**Ctsb, Cathepsin B in Rattus norvegicus**

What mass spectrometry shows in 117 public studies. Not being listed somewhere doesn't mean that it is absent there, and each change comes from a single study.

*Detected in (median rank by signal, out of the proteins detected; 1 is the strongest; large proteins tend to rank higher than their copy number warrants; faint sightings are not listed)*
bone marrow mesenchymal stromal cells	#29 of 7300 (1 study)
NR8383 macrophages	#25 of 1300 (1 study)
NR8383 cells	#48 of 3700 (2 studies, 28 to 69)
dorsal striatum	#9 of 66 (1 study)
prefrontal cortex	#11 of 64 (1 study)
atrial cardiomyocytes	#100 of 4400 (1 study)
amygdala	#15 of 76 (1 study)
hypothalamus	#16 of 77 (1 study)
PC12 cells	#150 of 3700 (2 studies, 120 to 180)
ovary	#170 of 2400 (1 study)
cerebrospinal fluid	#110 of 730 (2 studies, 52 to 160)
R28 cells	#300 of 4200 (1 study)
kidney	#320 of 4000 (6 studies, 100 to 950)
cardiomyocyte-neuron co-culture	#260 of 2500 (1 study)
urine	#260 of 1900 (1 study)
intestinal fluid	#130 of 480 (1 study)
cultured neuronal cells	#480 of 6300 (1 study)
submandibular gland	#440 of 4700 (1 study)
spleen	#360 of 2600 (1 study)
C6 cells	#230 of 1100 (2 studies, 120 to 340)
colon	#310 of 1800 (1 study)
periodontal ligament	#190 of 600 (1 study)
cerebral cortex	#500 of 3900 (1 study)
lung	#570 of 5100 (3 studies, 300 to 840)
thymus	#500 of 3800 (1 study)
primitive heart tube	#690 of 7100 (1 study)
cardiomyocytes	#510 of 3500 (4 studies, 300 to 730)
kidney tubules	#670 of 5900 (1 study)
bronchoalveolar lavage fluid	#190 of 470 (1 study)
saliva	#180 of 360 (1 study)
skin	#280 of 780 (1 study)
heart primordium	#880 of 7200 (1 study)
cortical neurons	#600 of 3300 (2 studies, 280 to 920)
cardiac fibroblasts	#580 of 2800 (1 study)
left atrium	#830 of 5600 (1 study)
neurointermediate lobe of pituitary	#950 of 7400 (2 studies, 910 to 1000)
medial prefrontal cortex	#760 of 4500 (1 study)
right atrium	#860 of 5700 (1 study)
astrocytes	#580 of 2200 (2 studies, 390 to 780)
glomerulus	#990 of 6200 (1 study)
right ventricle	#950 of 5300 (1 study)
neocortex	#750 of 3300 (1 study)
medial amygdala	#900 of 4500 (1 study)
spinal cord	#1000 of 5500 (4 studies, 370 to 1400)
visual cortex	#600 of 1900 (1 study)
lateral septum	#880 of 3800 (1 study)
liver	#830 of 3300 (13 studies, middle half 540 to 950)
primary hepatocytes	#680 of 2200 (1 study)
cochlea	#690 of 2000 (1 study)
spinal dorsal horn	#640 of 1700 (1 study)
INS-1E cells	#1200 of 6300 (2 studies, 1100 to 1400)
brain	#900 of 3100 (8 studies, middle half 720 to 1200)
left ventricle	#1200 of 5400 (1 study)
blood	#620 of 1400 (1 study)
hippocampus	#1100 of 4200 (10 studies, middle half 960 to 1300)
skeletal muscle	#860 of 2600 (2 studies, 800 to 920)
testis	#940 of 3000 (4 studies, 720 to 1300)
heart	#980 of 3200 (10 studies, middle half 880 to 1200)
trigeminal ganglion	#1300 of 4800 (1 study)
frontal cortex	#1400 of 5800 (2 studies, 260 to 2600)
Sertoli cells	#1400 of 4400 (1 study)
RCS cells	#1300 of 3400 (1 study)
nucleus accumbens	#1500 of 4600 (3 studies, 16 to 2200)
INS-1 cells	#1600 of 5000 (1 study)
heart left ventricle	#1300 of 3300 (4 studies, 890 to 1500)
heart ventricle	#1100 of 2100 (1 study)
biotube graft	#950 of 1600 (1 study)
muscle	#920 of 1400 (1 study)
INS-1 832/13 cells	#1400 of 3200 (1 study)
oligodendrocyte precursor cells	#2200 of 3400 (1 study)
cerebellar white matter	#3100 of 4900 (1 study)

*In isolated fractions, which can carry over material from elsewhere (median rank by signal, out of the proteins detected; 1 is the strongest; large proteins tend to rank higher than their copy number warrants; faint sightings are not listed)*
neonatal ventricular myocytes, culture medium	#40 of 620 (1 study)
NR8383 cells, culture medium	#36 of 450 (1 study)
outer renal cortex, depleted of abundant proteins	#78 of 1500 (1 study)
NR8383 macrophages, culture medium	#50 of 540 (1 study)
juxtamedullary renal cortex, depleted of abundant proteins	#98 of 1500 (1 study)
cultured neuronal cells, culture medium	#170 of 2900 (1 study)
PC12 cells, culture medium	#130 of 1600 (2 studies, 100 to 150)
urine, extracellular vesicles	#83 of 410 (1 study)
cardiomyocytes, membranes and myofilaments	#190 of 1500 (1 study)
C6 cells, culture medium	#120 of 630 (1 study)
INS-1E cells, membranes	#600 of 9300 (1 study)
prefrontal cortex, cytosol	#340 of 1200 (2 studies, 330 to 340)
L6 myoblasts, membranes	#1100 of 6200 (1 study)
striatum, membranes	#710 of 2400 (1 study)
liver, microsomes	#1400 of 5400 (1 study)

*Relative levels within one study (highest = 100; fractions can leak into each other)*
kidney 100, spleen 29, liver 28, brain 16, down to skeletal muscle 9
kidney 100, lung 30, skeletal muscle 27, testis 18
kidney 100, liver 29, brain 22, testis 19
fractions of INS-1E cells: membranes 100, whole 50, nucleus 10, cytoplasm 4

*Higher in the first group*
right cerebral cortex of adult rats; MCAO with 7 days reperfusion vs sham: 1.6× (n=4)
membrane-enriched fraction of rat L6 myoblast cell line differentiated into myotubes; 3 days of differentiation vs undifferentiated myoblasts: 2× (n=3)
membrane-enriched fraction of rat L6 myoblast cell line differentiated into myotubes; 7-day myotubes vs undifferentiated myoblasts: 2.2× (n=3)
lung tissue of rats; 24 h after oleic acid vs before treatment: 1.5× (n=3)
primary cells from DMBA-induced mammary tumours of female Wistar rats, expanded in culture; 3D spheroid culture vs 2D monolayer culture: 2.6× (n=5)
rat RCS chondrosarcoma cells; Torin1 vs untreated, wild type: 1.7× (n=4)
rat RCS chondrosarcoma cells; Torin1 vs untreated, Fam134a knockout: 1.7× (n=4)

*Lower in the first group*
angiotumoroids of primary rat breast tumor cells co-cultured with adipose-derived microvascular fragments in low-attachment culture vs spheroids of rat adipose-derived microvascular fragments grown in low-attachment culture; angiotumoroid (tumor cells plus microvascular fragments) vs microvascular fragment spheroid: 1.6× (n=4)
colonic epithelial cells isolated from male Wistar Munich rats; bile acid diet (1% w/w, 10 days) vs control diet: 1.4× (n=5)

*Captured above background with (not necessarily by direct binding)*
streptavidin pull-downs of pacSph-labelled sphingolipid-protein complexes from Sgpl1-knockout rat Ins1E cells; UV crosslinking vs no UV, after pacSph labelling: 11× (n=4, technical repeats)

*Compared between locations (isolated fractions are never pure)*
Rattus norvegicus; cardiac fibroblasts vs cardiomyocytes: 1.8× lower (n=3)
Rattus norvegicus INS-1E cells; cytoplasm vs total lysate: 16× lower (n=3)
Rattus norvegicus INS-1E cells; membrane fraction vs total lysate: 1.6× higher (n=3)
Rattus norvegicus INS-1E cells; nucleus vs total lysate: 4.8× lower (n=3)
Rattus norvegicus; kidney vs lung: 6.4× higher (n=8, technical repeats)
Rattus norvegicus; kidney vs liver: 3.8× higher (n=3)
heart tissue of rats; left atrium vs left ventricle: 1.6× higher (n=3)
Rattus norvegicus; lung vs kidney: 3.5× lower (n=4)
Rattus norvegicus; skeletal muscle vs liver, both fresh frozen: 2.7× lower (n=4)
Rattus norvegicus; leg muscle vs kidney: 3.4× lower (n=4)
Rattus norvegicus; testis vs liver, both fresh frozen: 1.5× lower (n=4)
Rattus norvegicus; testis vs kidney: 5.5× lower (n=4)